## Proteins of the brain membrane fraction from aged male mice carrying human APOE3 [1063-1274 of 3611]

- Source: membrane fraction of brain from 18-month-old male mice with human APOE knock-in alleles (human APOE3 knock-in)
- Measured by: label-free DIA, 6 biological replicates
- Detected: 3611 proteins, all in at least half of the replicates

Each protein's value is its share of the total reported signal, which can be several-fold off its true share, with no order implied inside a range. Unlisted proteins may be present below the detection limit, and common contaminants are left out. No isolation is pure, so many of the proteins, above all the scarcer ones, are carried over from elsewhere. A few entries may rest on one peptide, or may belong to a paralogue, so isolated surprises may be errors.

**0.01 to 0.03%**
Active breakpoint cluster region-related protein (Abr) [Q5SSL4]; Medium-chain specific acyl-CoA dehydrogenase, mitochondrial (Acadm) [P45952]; Very long-chain specific acyl-CoA dehydrogenase, mitochondrial (Acadvl) [P50544]; Long-chain-fatty-acid--CoA ligase 1 (Acsl1) [P41216]; Adhesion G protein-coupled receptor L1 (Adgrl1) [Q80TR1]; Alcohol dehydrogenase class-3 (Adh5) [P28474]; Putative adenosylhomocysteinase 3 (Ahcyl2) [Q68FL4]; GTP:AMP phosphotransferase AK3, mitochondrial (Ak3) [Q9WTP7]; Adenylate kinase 4, mitochondrial (Ak4) [Q9WUR9]; A-kinase anchor protein 5 (Akap5) [D3YVF0]; Aldehyde dehydrogenase family 3 member A2 (Aldh3a2) [P47740]; Aldehyde dehydrogenase family 3 member B1 (Aldh3b1) [Q80VQ0]; Alpha-aminoadipic semialdehyde dehydrogenase (Aldh7a1) [Q9DBF1]; 4-trimethylaminobutyraldehyde dehydrogenase (Aldh9a1) [Q9JLJ2].
THO complex subunit 4 (Alyref) [O08583]; Ankyrin-1 (Ank1) [Q02357]; Rho guanine nucleotide exchange factor 2 (Arhgef2) [Q60875]; Rho guanine nucleotide exchange factor 7 (Arhgef7) [Q9ES28]; ADP-ribosylation factor-like protein 15 (Arl15) [Q8BGR6]; Actin-related protein 2/3 complex subunit 5 (Arpc5) [Q9CPW4]; Splicing regulator ARVCF (Arvcf) [P98203]; Acid ceramidase (Asah1) [Q9WV54]; V-type proton ATPase subunit G 1 (Atp6v1g1) [Q9CR51]; Branched-chain-amino-acid aminotransferase, cytosolic (Bcat1) [P24288]; Bleomycin hydrolase (Blmh) [Q8R016]; Carbonic anhydrase 4 (Ca4) [Q64444]; Voltage-dependent calcium channel subunit alpha-2/delta-3 (Cacna2d3) [Q9Z1L5]; Voltage-dependent L-type calcium channel subunit beta-4 (Cacnb4) [Q8R0S4].
Calcium/calmodulin-dependent protein kinase type 1D (Camk1d) [Q8BW96]; Calpain small subunit 1 (Capns1) [O88456]; Peripheral plasma membrane protein CASK (Cask) [O70589]; CD82 antigen (Cd82) [P40237]; Cyclin-dependent kinase 5 (Cdk5) [P49615]; CUGBP Elav-like family member 2 (Celf2) [Q9Z0H4]; Calcineurin B homologous protein 1 (Chp1) [P61022]; CLIP-associating protein 1 (Clasp1) [Q80TV8]; Clathrin light chain B (Cltb) [Q6IRU5]; Cap-specific mRNA (nucleoside-2'-O-)-methyltransferase 2 (Cmtr2) [Q8BWQ4]; Coronin-2A (Coro2a) [Q8C0P5]; Cytochrome c oxidase subunit 7C, mitochondrial (Cox7c) [P17665]; Casein kinase II subunit alpha (Csnk2a1) [Q60737]; Catenin alpha-1 (Ctnna1) [P26231].
Cytochrome b5 (Cyb5a) [P56395]; Cytoplasmic FMR1-interacting protein 1 (Cyfip1) [Q7TMB8]; Ubiquitin carboxyl-terminal hydrolase CYLD (Cyld) [Q80TQ2]; Diacylglycerol kinase beta (Dgkb) [Q6NS52]; Dihydropyrimidinase-related protein 5 (Dpysl5) [Q9EQF6]; Destrin (Dstn) [Q9R0P5]; Cytoplasmic dynein 1 intermediate chain 1 (Dync1i1) [O88485]; Cytoplasmic dynein 1 intermediate chain 2 (Dync1i2) [O88487]; Dynein light chain 1, cytoplasmic (Dynll1) [P63168]; Eukaryotic translation initiation factor 4B (Eif4b) [Q8BGD9]; ELAV-like protein 4 (Elavl4) [Q61701]; Engulfment and cell motility protein 2 (Elmo2) [Q8BHL5]; ER membrane protein complex subunit 1 (Emc1) [Q8C7X2]; Epiplakin (Eppk1) [Q8R0W0].
RNA-binding protein EWS (Ewsr1) [Q61545]; Nuclease EXOG, mitochondrial (Exog) [Q8C163]; Fatty acid-binding protein 5 (Fabp5) [Q05816]; Protein FAM171A2 (Fam171a2) [A2A699]; F-box only protein 41 (Fbxo41) [Q6NS60]; Fibroblast growth factor 12 (Fgf12) [P61329]; Far upstream element-binding protein 1 (Fubp1) [Q91WJ8]; Phospholemman (Fxyd1) [Q9Z239]; Ras GTPase-activating protein-binding protein 2 (G3bp2) [P97379]; Glucose-6-phosphate 1-dehydrogenase X (G6pdx) [Q00612]; Gamma-aminobutyric acid receptor subunit alpha-1 (Gabra1) [P62812]; Gamma-aminobutyric acid receptor subunit beta-1 (Gabrb1) [P50571]; Lysophospholipase D GDPD1 (Gdpd1) [Q9CRY7]; Glutathione hydrolase 7 (Ggt7) [Q99JP7].
Golgi apparatus protein 1 (Glg1) [Q61543]; Guanine nucleotide-binding protein G(I)/G(S)/G(O) subunit gamma-7 (Gng7) [Q61016]; Glycerol-3-phosphate dehydrogenase 1-like protein (Gpd1l) [Q3ULJ0]; G-protein coupled receptor family C group 5 member B (Gprc5b) [Q923Z0]; Glutamate receptor ionotropic, delta-2 (Grid2) [Q61625]; Beta-adrenergic receptor kinase 1 (Grk2) [Q99MK8]; Glycogen synthase kinase-3 beta (Gsk3b) [Q9WV60]; Adenosine 5'-monophosphoramidase HINT2 (Hint2) [Q9D0S9]; Heterogeneous nuclear ribonucleoprotein H2 (Hnrnph2) [P70333]; Estradiol 17-beta-dehydrogenase 11 (Hsd17b11) [Q9EQ06]; Basement membrane-specific heparan sulfate proteoglycan core protein (Hspg2) [Q05793]; Isoleucine--tRNA ligase, mitochondrial (Iars2) [Q8BIJ6]; Immunoglobulin heavy constant mu (Ighm) [P01872]; Inositol monophosphatase 1 (Impa1) [O55023].
Inositol polyphosphate-5-phosphatase A (Inpp5a) [Q7TNC9]; Integrin beta-1 (Itgb1) [P09055]; Kelch repeat and BTB domain-containing protein 11 (Kbtbd11) [Q8BNW9]; Kinase non-catalytic C-lobe domain-containing protein 1 (Kndc1) [Q0KK55]; Importin subunit alpha-4 (Kpna3) [O35344]; Laminin subunit gamma-1 (Lamc1) [P02468]; Prolow-density lipoprotein receptor-related protein 1 (Lrp1) [Q91ZX7]; Leucine-rich repeat-containing protein 4B (Lrrc4b) [P0C192]; MAP6 domain-containing protein 1 (Map6d1) [Q14BB9]; Mitogen-activated protein kinase 3 (Mapk3) [Q63844]; [F-actin]-monooxygenase MICAL3 (Mical3) [Q8CJ19]; MAGUK p55 subfamily member 3 (Mpp3) [O88910]; Ras-related protein M-Ras (Mras) [O08989]; Microtubule cross-linking factor 3 (Mtcl3) [Q6NZL0].
Cytochrome c oxidase subunit 1 (Mtco1) [P00397]; Protein LYRIC (Mtdh) [Q80WJ7]; Myosin-14 (Myh14) [Q6URW6]; NAD(P)H-hydrate epimerase (Naxe) [Q8K4Z3]; Nucleolin (Ncl) [P09405]; Neuronal calcium sensor 1 (Ncs1) [Q8BNY6]; Protein NDRG4 (Ndrg4) [Q8BTG7]; NADH dehydrogenase [ubiquinone] 1 alpha subcomplex assembly factor 2 (Ndufaf2) [Q59J78]; NADH dehydrogenase [ubiquinone] 1 beta subcomplex subunit 1 (Ndufb1) [P0DN34]; Puromycin-sensitive aminopeptidase (Npepps) [Q11011]; Neurexin-3 (Nrxn3) [Q6P9K9]; 5'-nucleotidase domain-containing protein 3 (Nt5dc3) [Q3UHB1]; Numb-like protein (Numbl) [O08919]; Ornithine aminotransferase, mitochondrial (Oat) [P29758].
Opioid growth factor receptor-like protein 1 (Ogfrl1) [Q8VE52]; Ubiquitin thioesterase OTUB1 (Otub1) [Q7TQI3]; Protein-arginine deiminase type-2 (Padi2) [Q08642]; Protein PALS2 (Pals2) [Q9JLB0]; Protein-L-isoaspartate(D-aspartate) O-methyltransferase (Pcmt1) [P23506]; Prenylcysteine oxidase 1-like (Pcyox1l) [Q8C7K6]; ATP-dependent 6-phosphofructokinase, liver type (Pfkl) [P12382]; Phosphatase and actin regulator 1 (Phactr1) [Q2M3X8]; Phosphatidylinositol transfer protein alpha isoform (Pitpna) [P53810]; Membrane-associated phosphatidylinositol transfer protein 1 (Pitpnm1) [O35954]; Membrane-associated phosphatidylinositol transfer protein 2 (Pitpnm2) [Q6ZPQ6]; Inorganic pyrophosphatase (Ppa1) [Q9D819]; Peptidyl-prolyl cis-trans isomerase D (Ppid) [Q9CR16]; Protein phosphatase 1 regulatory subunit 12A (Ppp1r12a) [Q9DBR7].
Serine/threonine-protein phosphatase 2A 55 kDa regulatory subunit B alpha isoform (Ppp2r2a) [Q6P1F6]; Serine/threonine-protein phosphatase 2A 56 kDa regulatory subunit epsilon isoform (Ppp2r5e) [Q61151]; cAMP-dependent protein kinase type I-alpha regulatory subunit (Prkar1a) [Q9DBC7]; Glucosidase 2 subunit beta (Prkcsh) [O08795]; Major prion protein (Prnp) [P04925]; Ribose-phosphate pyrophosphokinase 1 (Prps1) [Q9D7G0]; Proline-rich transmembrane protein 1 (Prrt1) [O35449]; Proteasome subunit alpha type-1 (Psma1) [Q9R1P4]; Proteasome subunit beta type-2 (Psmb2) [Q9R1P3]; 26S proteasome non-ATPase regulatory subunit 3 (Psmd3) [P14685]; Paraspeckle component 1 (Pspc1) [Q8R326]; Polypyrimidine tract-binding protein 2 (Ptbp2) [Q91Z31]; Pyrroline-5-carboxylate reductase 2 (Pycr2) [Q922Q4]; Glycogen phosphorylase, muscle form (Pygm) [Q9WUB3].
Uncharacterized protein C1orf198 homolog (Q8C3W1); Ras-related protein Rab-23 (Rab23) [P35288]; Ras-related protein Rab-35 (Rab35) [Q6PHN9]; Ras-related protein Rab-39B (Rab39b) [Q8BHC1]; Ras-related protein Rab-3B (Rab3b) [Q9CZT8]; Rap1 GTPase-GDP dissociation stimulator 1 (Rap1gds1) [E9Q912]; Rap guanine nucleotide exchange factor 4 (Rapgef4) [Q9EQZ6]; Histone-binding protein RBBP4 (Rbbp4) [Q60972]; RNA-binding protein 14 (Rbm14) [Q8C2Q3]; RNA-binding protein 3 (Rbm3) [O89086]; Regulator of G-protein signaling 6 (Rgs6) [Q9Z2H2]; Regulator of G-protein signaling 7-binding protein (Rgs7bp) [Q8BQP9]; Regulating synaptic membrane exocytosis protein 1 (Rims1) [Q99NE5]; Large ribosomal subunit protein uL13 (Rpl13a) [P19253].
Large ribosomal subunit protein uL22 (Rpl17) [Q9CPR4]; Large ribosomal subunit protein eL20 (Rpl18a) [P62717]; Large ribosomal subunit protein uL14 (Rpl23) [P62830]; Large ribosomal subunit protein uL23 (Rpl23a) [P62751]; Large ribosomal subunit protein eL24 (Rpl24) [Q8BP67]; Large ribosomal subunit protein eL36 (Rpl36) [P47964]; Large ribosomal subunit protein uL6 (Rpl9) [P51410]; Small ribosomal subunit protein uS11 (Rps14) [P62264]; Small ribosomal subunit protein uS8 (Rps15a) [P62245]; Small ribosomal subunit protein eS8 (Rps8) [P62242]; Small ribosomal subunit protein uS2 (Rpsa) [P14206]; Small COPII coat GTPase SAR1A (Sar1a) [P36536]; Sterol carrier protein 2 (Scp2) [P32020]; Vesicle-trafficking protein SEC22b (Sec22b) [O08547].
Splicing factor 3B subunit 3 (Sf3b3) [Q921M3]; Endophilin-B1 (Sh3glb1) [Q9JK48]; Protein shisa-4 (Shisa4) [Q8CA71]; Tricarboxylate transport protein, mitochondrial (Slc25a1) [Q8JZU2]; Mitochondrial adenyl nucleotide antiporter SLC25A23 (Slc25a23) [Q6GQS1]; Mitochondrial uncoupling protein 4 (Slc25a27) [Q9D6D0]; Mitochondrial outer membrane protein SLC25A46 (Slc25a46) [Q9CQS4]; Mitochondrial nicotinamide adenine dinucleotide transporter SLC25A51 (Slc25a51) [Q5HZI9]; Long-chain fatty acid transport protein 4 (Slc27a4) [Q91VE0]; Choline transporter-like protein 2 (Slc44a2) [Q8BY89]; Sorting nexin-1 (Snx1) [Q9WV80]; Sorbin and SH3 domain-containing protein 2 (Sorbs2) [Q3UTJ2]; SLIT-ROBO Rho GTPase-activating protein 3 (Srgap3) [Q812A2]; Serine/arginine-rich splicing factor 10 (Srsf10) [Q9R0U0].
Serine/arginine-rich splicing factor 5 (Srsf5) [O35326]; Striatin (Strn) [O55106]; Syntaxin-binding protein 2 (Stxbp2) [Q64324]; Syntaxin-binding protein 5 (Stxbp5) [Q8K400]; Syntaxin-binding protein 5-like (Stxbp5l) [Q5DQR4]; Syntaxin-binding protein 6 (Stxbp6) [Q8R3T5]; Nesprin-1 (Syne1) [Q6ZWR6]; Protein TANC2 (Tanc2) [A2A690]; Acyl-coenzyme A thioesterase THEM4 (Them4) [Q3UUI3]; Mitochondrial import inner membrane translocase subunit Tim22 (Timm22) [Q9CQ85]; Mitochondrial import inner membrane translocase subunit TIM44 (Timm44) [O35857]; Transmembrane protein 14C (Tmem14c) [Q9CQN6]; Novel acetylcholine receptor chaperone (Tmem35a) [Q9D328]; Thioredoxin-related transmembrane protein 2 (Tmx2) [Q9D710].
Target of Myb1 membrane trafficking protein (Tom1) [O88746]; Trophoblast glycoprotein (Tpbg) [Q9Z0L0]; Heat shock protein 75 kDa, mitochondrial (Trap1) [Q9CQN1]; Trafficking protein particle complex subunit 3 (Trappc3) [O55013]; Tripartite motif-containing protein 2 (Trim2) [Q9ESN6]; Translin (Tsn) [Q62348]; Thiosulfate sulfurtransferase (Tst) [P52196]; Tubulin beta-1 chain (Tubb1) [A2AQ07]; Twinfilin-2 (Twf2) [Q9Z0P5]; Splicing factor U2AF 65 kDa subunit (U2af2) [P26369]; Ubiquitin carboxyl-terminal hydrolase 46 (Usp46) [P62069]; Synaptic vesicle membrane protein VAT-1 homolog-like (Vat1l) [Q80TB8]; Vacuolar ATPase assembly integral membrane protein Vma21 (Vma21) [Q78T54]; Vacuolar protein sorting-associated protein 26A (Vps26a) [P40336].
Vacuolar protein sorting-associated protein 26B (Vps26b) [Q8C0E2]; WD repeat-containing protein 37 (Wdr37) [Q8CBE3].